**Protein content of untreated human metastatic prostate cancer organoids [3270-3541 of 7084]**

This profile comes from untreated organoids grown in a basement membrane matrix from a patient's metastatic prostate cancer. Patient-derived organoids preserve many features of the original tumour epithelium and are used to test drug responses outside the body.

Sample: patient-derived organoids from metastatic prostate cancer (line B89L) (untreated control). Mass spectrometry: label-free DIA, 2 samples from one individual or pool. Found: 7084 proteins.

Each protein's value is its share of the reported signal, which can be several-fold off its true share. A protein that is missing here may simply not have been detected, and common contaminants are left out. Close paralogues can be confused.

| Symbol | Accession | Protein | Amount (ppm) |
| --- | --- | --- | --- |
| SCD5 | Q86SK9 | Stearoyl-CoA desaturase 5 | 29 |
| ARPP19 | P56211 | cAMP-regulated phosphoprotein 19 | 29 |
| PTRHD1 | Q6GMV3 | Putative peptidyl-tRNA hydrolase PTRHD1 | 29 |
| CUTC | Q9NTM9 | Copper homeostasis protein cutC homolog | 29 |
| SLC2A1 | P11166 | Solute carrier family 2, facilitated glucose transporter member 1 | 29 |
| BLMH | Q13867 | Bleomycin hydrolase | 29 |
| EPB41 | P11171 | Protein 4.1 | 29 |
| BET1L | Q9NYM9 | BET1-like protein | 29 |
| FNDC3A | Q9Y2H6 | Fibronectin type-III domain-containing protein 3A | 29 |
| HIKESHI | Q53FT3 | Protein Hikeshi | 29 |
| TRIP11 | Q15643 | Thyroid receptor-interacting protein 11 | 29 |
| PKN2 | Q16513 | Serine/threonine-protein kinase N2 | 29 |
| STRN4 | Q9NRL3 | Striatin-4 | 29 |
| C2orf72 | A6NCS6 | Uncharacterized protein C2orf72 | 29 |
| REPS1 | Q96D71 | RalBP1-associated Eps domain-containing protein 1 | 29 |
| ARGLU1 | Q9NWB6 | Arginine and glutamate-rich protein 1 | 29 |
| TRADD | Q15628 | Tumor necrosis factor receptor type 1-associated DEATH domain protein | 28 |
| BTAF1 | O14981 | TATA-binding protein-associated factor 172 | 28 |
| FOXK1 | P85037 | Forkhead box protein K1 | 28 |
| SMPDL3B | Q92485 | Acid sphingomyelinase-like phosphodiesterase 3b | 28 |
| HSP90AB4P | Q58FF6 | Putative heat shock protein HSP 90-beta 4 | 28 |
| MCCC1 | Q96RQ3 | Methylcrotonoyl-CoA carboxylase subunit alpha, mitochondrial | 28 |
| PSMG4 | Q5JS54 | Proteasome assembly chaperone 4 | 28 |
| SEMA4B | Q9NPR2 | Semaphorin-4B | 28 |
| NARS2 | Q96I59 | Asparaginyl-tRNA synthetase | 28 |
| POFUT2 | Q9Y2G5 | GDP-fucose protein O-fucosyltransferase 2 | 28 |
| TMC4 | Q7Z404 | Voltage-gated chloride channel TMC4 | 28 |
| ANKZF1 | Q9H8Y5 | tRNA endonuclease ANKZF1 | 28 |
| PARS2 | Q7L3T8 | Probable proline--tRNA ligase, mitochondrial | 28 |
| MFF | Q9GZY8 | Mitochondrial fission factor | 28 |
| PPP1R10 | Q96QC0 | Serine/threonine-protein phosphatase 1 regulatory subunit 10 | 28 |
| SURF1 | Q15526 | Surfeit locus protein 1 | 28 |
| NLN | Q9BYT8 | Neurolysin, mitochondrial | 28 |
| PCYT1A | P49585 | Choline-phosphate cytidylyltransferase A | 28 |
| SORT1 | Q99523 | Sortilin | 28 |
| GULP1 | Q9UBP9 | PTB domain-containing engulfment adapter protein 1 | 28 |
| TEX10 | Q9NXF1 | Testis-expressed protein 10 | 28 |
| XRN1 | Q8IZH2 | 5'-3' exoribonuclease 1 | 28 |
| PPIL4 | Q8WUA2 | Peptidyl-prolyl cis-trans isomerase-like 4 | 28 |
| LSM12 | Q3MHD2 | Protein LSM12 | 28 |
| ZBTB7B | O15156 | Zinc finger and BTB domain-containing protein 7B | 28 |
| STX4 | Q12846 | Syntaxin-4 | 28 |
| ICA1 | Q05084 | Islet cell autoantigen 1 | 28 |
| SIPA1L3 | O60292 | Signal-induced proliferation-associated 1-like protein 3 | 28 |
| MTHFS | P49914 | 5-formyltetrahydrofolate cyclo-ligase | 28 |
| RHOT1 | Q8IXI2 | Mitochondrial Rho GTPase 1 | 28 |
| DOCK7 | Q96N67 | Dedicator of cytokinesis protein 7 | 28 |
| PUM3 | Q15397 | Pumilio homolog 3 | 28 |
| TBK1 | Q9UHD2 | Serine/threonine-protein kinase TBK1 | 28 |
| NUP153 | P49790 | Nuclear pore complex protein Nup153 | 28 |
| TRIM24 | O15164 | Transcription intermediary factor 1-alpha | 28 |
| MARS2 | Q96GW9 | Methionine--tRNA ligase, mitochondrial | 28 |
| JPT1 | Q9UK76 | Jupiter microtubule associated homolog 1 | 28 |
| BAG3 | O95817 | BAG family molecular chaperone regulator 3 | 28 |
| PHKB | Q93100 | Phosphorylase b kinase regulatory subunit beta | 28 |
| TK1 | P04183 | Thymidine kinase, cytosolic | 28 |
| BAG5 | Q9UL15 | BAG family molecular chaperone regulator 5 | 28 |
| NMT1 | P30419 | Glycylpeptide N-tetradecanoyltransferase 1 | 28 |
| RYBP | Q8N488 | RING1 and YY1-binding protein | 28 |
| USP8 | P40818 | Ubiquitin carboxyl-terminal hydrolase 8 | 28 |
| ELP1 | O95163 | Elongator complex protein 1 | 28 |
| DPY19L1 | Q2PZI1 | Protein C-mannosyl-transferase DPY19L1 | 28 |
| ACP6 | Q9NPH0 | Lysophosphatidic acid phosphatase type 6 | 28 |
| SCAF1 | Q9H7N4 | Splicing factor, arginine/serine-rich 19 | 28 |
| MSRA | Q9UJ68 | Mitochondrial peptide methionine sulfoxide reductase | 28 |
| RINT1 | Q6NUQ1 | RAD50-interacting protein 1 | 28 |
| PAXX | Q9BUH6 | Protein PAXX | 28 |
| BHLHA15 | Q7RTS1 | Class A basic helix-loop-helix protein 15 | 28 |
| ACOT8 | O14734 | Acyl-coenzyme A thioesterase 8 | 28 |
| ITFG1 | Q8TB96 | T-cell immunomodulatory protein | 28 |
| MRPL19 | P49406 | Large ribosomal subunit protein bL19m | 28 |
| ITGB4 | P16144 | Integrin beta-4 | 28 |
| PIP4K2A/PIP4K2B | P48426 | Phosphatidylinositol 5-phosphate 4-kinase type-2 alpha | 28 |
| COPS7A | Q9UBW8 | COP9 signalosome complex subunit 7a | 27 |
| SURF6 | O75683 | Surfeit locus protein 6 | 27 |
| PRRC2A | P48634 | Protein PRRC2A | 27 |
| TANC1 | Q9C0D5 | Protein TANC1 | 27 |
| TRAF2 | Q12933 | TNF receptor-associated factor 2 | 27 |
| NDUFV3 | P56181 | NADH dehydrogenase [ubiquinone] flavoprotein 3, mitochondrial | 27 |
| ARHGAP32 | A7KAX9 | Rho GTPase-activating protein 32 | 27 |
| ATP6V1G1 | O75348 | V-type proton ATPase subunit G 1 | 27 |
| POLD3 | Q15054 | DNA polymerase delta subunit 3 | 27 |
| LZIC | Q8WZA0 | Protein LZIC | 27 |
| CUL4A | Q13619 | Cullin-4A | 27 |
| CCDC93 | Q567U6 | Coiled-coil domain-containing protein 93 | 27 |
| ABCB7 | O75027 | Iron-sulfur clusters transporter ABCB7, mitochondrial | 27 |
| PAAF1 | Q9BRP4 | Proteasomal ATPase-associated factor 1 | 27 |
| ESRP2 | Q9H6T0 | Epithelial splicing regulatory protein 2 | 27 |
| HCCS | P53701 | Holocytochrome c-type synthase | 27 |
| IFI30 | P13284 | Gamma-interferon-inducible lysosomal thiol reductase | 27 |
| TFIP11 | Q9UBB9 | Tuftelin-interacting protein 11 | 27 |
| STK38 | Q15208 | Serine/threonine-protein kinase 38 | 27 |
| NUMBL | Q9Y6R0 | Numb-like protein | 27 |
| LUZP1 | Q86V48 | Leucine zipper protein 1 | 27 |
| FXR2 | P51116 | RNA-binding protein FXR2 | 27 |
| YBX3 | P16989 | Y-box-binding protein 3 | 27 |
| MTUS1 | Q9ULD2 | Microtubule-associated tumor suppressor 1 | 27 |
| EIF4E2 | O60573 | Eukaryotic translation initiation factor 4E type 2 | 27 |
| MFN1 | Q8IWA4 | Mitofusin-1 | 27 |
| GPR108 | Q9NPR9 | Protein GPR108 | 27 |
| FOXP4 | Q8IVH2 | Forkhead box protein P4 | 27 |
| CLPTM1 | O96005 | Putative lipid scramblase CLPTM1 | 27 |
| PAWR | Q96IZ0 | PRKC apoptosis WT1 regulator protein | 27 |
| PPP2R5A | Q15172 | Serine/threonine-protein phosphatase 2A 56 kDa regulatory subunit alpha isoform | 27 |
| STAT2 | P52630 | Signal transducer and activator of transcription 2 | 27 |
| VIRMA | Q69YN4 | Protein virilizer homolog | 27 |
| GGT1 | P19440 | Glutathione hydrolase 1 proenzyme | 27 |
| RNF7 | Q9UBF6 | RING-box protein 2 | 27 |
| DENND4C | Q5VZ89 | DENN domain-containing protein 4C | 27 |
| RTKN | Q9BST9 | Rhotekin | 27 |
| WDR55 | Q9H6Y2 | WD repeat-containing protein 55 | 27 |
| TRIOBP | Q9H2D6 | TRIO and F-actin-binding protein | 27 |
| CCDC86 | Q9H6F5 | Coiled-coil domain-containing protein 86 | 27 |
| WDR43 | Q15061 | WD repeat-containing protein 43 | 27 |
| NRAS/HRAS | P01111 | GTPase NRas | 27 |
| RBM27 | Q9P2N5 | RNA-binding protein 27 | 27 |
| ATG7 | O95352 | Ubiquitin-like modifier-activating enzyme ATG7 | 27 |
| CGNL1 | Q0VF96 | Cingulin-like protein 1 | 27 |
| DHX38 | Q92620 | Pre-mRNA-splicing factor ATP-dependent RNA helicase PRP16 | 27 |
| XPO5 | Q9HAV4 | Exportin-5 | 27 |
| TRIR | Q9BQ61 | Telomerase RNA component interacting RNase | 27 |
| POM121 | Q96HA1 | Nuclear envelope pore membrane protein POM 121 | 27 |
| SPIN1 | Q9Y657 | Spindlin-1 | 26 |
| DDA1 | Q9BW61 | DET1- and DDB1-associated protein 1 | 26 |
| SUPT6H | Q7KZ85 | Transcription elongation factor SPT6 | 26 |
| TRPS1 | Q9UHF7 | Zinc finger transcription factor Trps1 | 26 |
| ELP2 | Q6IA86 | Elongator complex protein 2 | 26 |
| TRIM16 | O95361 | Tripartite motif-containing protein 16 | 26 |
| PRR15 | Q8IV56 | Proline-rich protein 15 | 26 |
| THOC2 | Q8NI27 | THO complex subunit 2 | 26 |
| RAI14 | Q9P0K7 | Ankycorbin | 26 |
| SLC17A5 | Q9NRA2 | Sialin | 26 |
| AAAS | Q9NRG9 | Aladin | 26 |
| CSNK1D/CSNK1E | P48730 | Casein kinase I isoform delta | 26 |
| ZFHX3 | Q15911 | Zinc finger homeobox protein 3 | 26 |
| HECA | Q9UBI9 | Headcase protein homolog | 26 |
| SETDB1 | Q15047 | Histone-lysine N-methyltransferase SETDB1 | 26 |
| GOLGA1 | Q92805 | Golgin subfamily A member 1 | 26 |
| PLSCR3 | Q9NRY6 | Phospholipid scramblase 3 | 26 |
| SLAIN2 | Q9P270 | SLAIN motif-containing protein 2 | 26 |
| RBM26 | Q5T8P6 | RNA-binding protein 26 | 26 |
| SPRYD4 | Q8WW59 | SPRY domain-containing protein 4 | 26 |
| TUBGCP2 | Q9BSJ2 | Gamma-tubulin complex component 2 | 26 |
| HECTD4 | Q9Y4D8 | Probable E3 ubiquitin-protein ligase HECTD4 | 26 |
| RCL1 | Q9Y2P8 | RNA 3'-terminal phosphate cyclase-like protein | 26 |
| CDK9 | P50750 | Cyclin-dependent kinase 9 | 26 |
| RPL36AL | Q969Q0 | Ribosomal protein eL42-like | 26 |
| NFIX | Q14938 | Nuclear factor 1 X-type | 26 |
| TMEM209 | Q96SK2 | Transmembrane protein 209 | 26 |
| HDDC3 | Q8N4P3 | Guanosine-3',5'-bis(diphosphate) 3'-pyrophosphohydrolase MESH1 | 26 |
| AFMID | Q63HM1 | Kynurenine formamidase | 26 |
| NECAP1 | Q8NC96 | Adaptin ear-binding coat-associated protein 1 | 26 |
| PPM1H | Q9ULR3 | Protein phosphatase 1H | 26 |
| PDF | Q9HBH1 | Peptide deformylase, mitochondrial | 26 |
| MRPS27 | Q92552 | Small ribosomal subunit protein mS27 | 26 |
| XPO4 | Q9C0E2 | Exportin-4 | 26 |
| WDR5 | P61964 | WD repeat-containing protein 5 | 26 |
| SMC4 | Q9NTJ3 | Structural maintenance of chromosomes protein 4 | 26 |
| GATAD2B | Q8WXI9 | Transcriptional repressor p66-beta | 26 |
| CEP41 | Q9BYV8 | Centrosomal protein of 41 kDa | 26 |
| DIDO1 | Q9BTC0 | Death-inducer obliterator 1 | 26 |
| PRKD3/PRKD1 | O94806 | Serine/threonine-protein kinase D3 | 26 |
| DGAT1 | O75907 | Diacylglycerol O-acyltransferase 1 | 26 |
| TIMM21 | Q9BVV7 | Mitochondrial import inner membrane translocase subunit Tim21 | 26 |
| GPN1 | Q9HCN4 | GPN-loop GTPase 1 | 26 |
| DNTTIP2 | Q5QJE6 | Deoxynucleotidyltransferase terminal-interacting protein 2 | 26 |
| ANO6 | Q4KMQ2 | Anoctamin-6 | 26 |
| SLC37A3 | Q8NCC5 | Sugar phosphate exchanger 3 | 26 |
| SNX3 | O60493 | Sorting nexin-3 | 26 |
| ELP3 | Q9H9T3 | Elongator complex protein 3 | 26 |
| JUND | P17535 | Transcription factor JunD | 26 |
| AUP1 | Q9Y679 | Lipid droplet-regulating VLDL assembly factor AUP1 | 26 |
| POU2F1 | P14859 | POU domain, class 2, transcription factor 1 | 26 |
| RCN2 | Q14257 | Reticulocalbin-2 | 26 |
| NRDC | O43847 | Nardilysin | 26 |
| NUP58 | Q9BVL2 | Nucleoporin p58/p45 | 26 |
| MINDY1 | Q8N5J2 | Ubiquitin carboxyl-terminal hydrolase MINDY-1 | 26 |
| ADAM9 | Q13443 | Disintegrin and metalloproteinase domain-containing protein 9 | 26 |
| PLCG1 | P19174 | 1-phosphatidylinositol 4,5-bisphosphate phosphodiesterase gamma-1 | 26 |
| NXN | Q6DKJ4 | Nucleoredoxin | 26 |
| LZTFL1 | Q9NQ48 | Leucine zipper transcription factor-like protein 1 | 26 |
| MAN1A1 | P33908 | Mannosyl-oligosaccharide 1,2-alpha-mannosidase IA | 26 |
| GDF15 | Q99988 | Growth/differentiation factor 15 | 26 |
| ERBB2 | P04626 | Receptor tyrosine-protein kinase erbB-2 | 26 |
| MRPS6 | P82932 | Small ribosomal subunit protein bS6m | 26 |
| DPF2 | Q92785 | Zinc finger protein ubi-d4 | 26 |
| CLTA | P09496 | Clathrin light chain A | 26 |
| CCDC22 | O60826 | Coiled-coil domain-containing protein 22 | 26 |
| GTPBP10 | A4D1E9 | GTP-binding protein 10 | 26 |
| HIP1 | O00291 | Huntingtin-interacting protein 1 | 26 |
| EPHB4 | P54760 | Ephrin type-B receptor 4 | 26 |
| TRIM36 | Q9NQ86 | E3 ubiquitin-protein ligase TRIM36 | 26 |
| SLMAP | Q14BN4 | Sarcolemmal membrane-associated protein | 26 |
| POLR3A | O14802 | DNA-directed RNA polymerase III subunit RPC1 | 26 |
| FMR1 | Q06787 | Fragile X messenger ribonucleoprotein 1 | 26 |
| METTL26 | Q96S19 | Methyltransferase-like 26 | 26 |
| KYAT1 | Q16773 | Kynurenine--oxoglutarate transaminase 1 | 26 |
| TRAPPC6B | Q86SZ2 | Trafficking protein particle complex subunit 6B | 26 |
| CCNT1 | O60563 | Cyclin-T1 | 26 |
| ANKS1A | Q92625 | Ankyrin repeat and SAM domain-containing protein 1A | 26 |
| BNIP2 | Q12982 | BCL2/adenovirus E1B 19 kDa protein-interacting protein 2 | 26 |
| WDR44 | Q5JSH3 | WD repeat-containing protein 44 | 26 |
| CTDP1 | Q9Y5B0 | RNA polymerase II subunit A C-terminal domain phosphatase | 26 |
| FAR1 | Q8WVX9 | Fatty acyl-CoA reductase 1 | 26 |
| AARSD1 | Q9BTE6 | Alanyl-tRNA editing protein Aarsd1 | 26 |
| WASHC2C | Q9Y4E1 | WASH complex subunit 2C | 26 |
| RBM12B | Q8IXT5 | RNA-binding protein 12B | 26 |
| TP53I3 | Q53FA7 | Quinone oxidoreductase PIG3 | 26 |
| CUEDC2 | Q9H467 | CUE domain-containing protein 2 | 25 |
| METTL1 | Q9UBP6 | tRNA (guanine-N(7)-)-methyltransferase | 25 |
| POLR2C | P19387 | DNA-directed RNA polymerase II subunit RPB3 | 25 |
| ARFGAP1 | Q8N6T3 | ADP-ribosylation factor GTPase-activating protein 1 | 25 |
| PWP2 | Q15269 | Periodic tryptophan protein 2 homolog | 25 |
| EMC4 | Q5J8M3 | ER membrane protein complex subunit 4 | 25 |
| ROGDI | Q9GZN7 | Protein rogdi homolog | 25 |
| DRG1 | Q9Y295 | Developmentally-regulated GTP-binding protein 1 | 25 |
| TASOR | Q9UK61 | Protein TASOR | 25 |
| POLG | P54098 | DNA polymerase subunit gamma-1 | 25 |
| ALG13 | Q9NP73 | UDP-N-acetylglucosamine transferase subunit ALG13 | 25 |
| STAP2 | Q9UGK3 | Signal-transducing adaptor protein 2 | 25 |
| ALG11 | Q2TAA5 | GDP-Man:Man(3)GlcNAc(2)-PP-Dol alpha-1,2-mannosyltransferase | 25 |
| TBCC | Q15814 | Tubulin-specific chaperone C | 25 |
| AURKAIP1 | Q9NWT8 | Small ribosomal subunit protein mS38 | 25 |
| QSOX2 | Q6ZRP7 | Sulfhydryl oxidase 2 | 25 |
| LNPEP | Q9UIQ6 | Leucyl-cystinyl aminopeptidase | 25 |
| POLB | P06746 | DNA polymerase beta | 25 |
| EPM2AIP1 | Q7L775 | EPM2A-interacting protein 1 | 25 |
| EMG1 | Q92979 | Ribosomal RNA small subunit methyltransferase NEP1 | 25 |
| HIP1R | O75146 | Huntingtin-interacting protein 1-related protein | 25 |
| GRWD1 | Q9BQ67 | Glutamate-rich WD repeat-containing protein 1 | 25 |
| YIPF1 | Q9Y548 | Protein YIPF1 | 25 |
| AVL9 | Q8NBF6 | Late secretory pathway protein AVL9 homolog | 25 |
| DNAJB6 | O75190 | DnaJ homolog subfamily B member 6 | 25 |
| MYO9B | Q13459 | Unconventional myosin-IXb | 25 |
| PPP1R14B | Q96C90 | Protein phosphatase 1 regulatory subunit 14B | 25 |
| GRHL2 | Q6ISB3 | Grainyhead-like protein 2 homolog | 25 |
| PRKAR2B | P31323 | cAMP-dependent protein kinase type II-beta regulatory subunit | 25 |
| COQ8A | Q8NI60 | Atypical kinase COQ8A, mitochondrial | 25 |
| EXOSC2 | Q13868 | Exosome complex component RRP4 | 25 |
| MARCHF6 | O60337 | E3 ubiquitin-protein ligase MARCHF6 | 25 |
| OSGEPL1 | Q9H4B0 | tRNA N6-adenosine threonylcarbamoyltransferase, mitochondrial | 25 |
| EI24 | O14681 | Etoposide-induced protein 2.4 homolog | 25 |
| MRPS21 | P82921 | Small ribosomal subunit protein bS21m | 25 |
| POP1 | Q99575 | Ribonucleases P/MRP protein subunit POP1 | 25 |
| UQCC3 | Q6UW78 | Ubiquinol-cytochrome-c reductase complex assembly factor 3 | 25 |
| TOM1L1 | O75674 | TOM1-like protein 1 | 25 |
| CFAP298 | P57076 | Cilia- and flagella-associated protein 298 | 25 |
| EXD2 | Q9NVH0 | Exonuclease 3'-5' domain-containing protein 2 | 25 |
| ASPSCR1 | Q9BZE9 | Tether containing UBX domain for GLUT4 | 25 |
| CORO2A | Q92828 | Coronin-2A | 25 |
| PELO | Q9BRX2 | Protein pelota homolog | 25 |
| ZNF806 | P0C7X5 | Zinc finger protein 806 | 25 |
| AGO1 | Q9UL18 | Protein argonaute-1 | 25 |
| VPS16 | Q9H269 | Vacuolar protein sorting-associated protein 16 homolog | 25 |
| PCYOX1L | Q8NBM8 | Prenylcysteine oxidase 1-like | 25 |
| GNA13 | Q14344 | Guanine nucleotide-binding protein subunit alpha-13 | 25 |
| RPE | Q96AT9 | Ribulose-phosphate 3-epimerase | 25 |
| VAMP7 | P51809 | Vesicle-associated membrane protein 7 | 25 |
| SLC9A1 | P19634 | Sodium/hydrogen exchanger 1 | 25 |
| INTS14 | Q96SY0 | Integrator complex subunit 14 | 25 |
| YIPF3 | Q9GZM5 | Protein YIPF3 | 25 |
| SNX27 | Q96L92 | Sorting nexin-27 | 25 |
| FYTTD1 | Q96QD9 | UAP56-interacting factor | 25 |
| PBRM1 | Q86U86 | Protein polybromo-1 | 25 |
| GHDC | Q8N2G8 | GH3 domain-containing protein | 25 |
| NCOR2 | Q9Y618 | Nuclear receptor corepressor 2 | 25 |
| MMGT1 | Q8N4V1 | ER membrane protein complex subunit 5 | 25 |
| EEFSEC | P57772 | Selenocysteine-specific elongation factor | 25 |
| EXOSC10 | Q01780 | Exosome complex component 10 | 25 |
| HDDC2 | Q7Z4H3 | 5'-deoxynucleotidase HDDC2 | 25 |
| HSD17B11 | Q8NBQ5 | Estradiol 17-beta-dehydrogenase 11 | 25 |
| ATP2A3 | Q93084 | Sarcoplasmic/endoplasmic reticulum calcium ATPase 3 | 25 |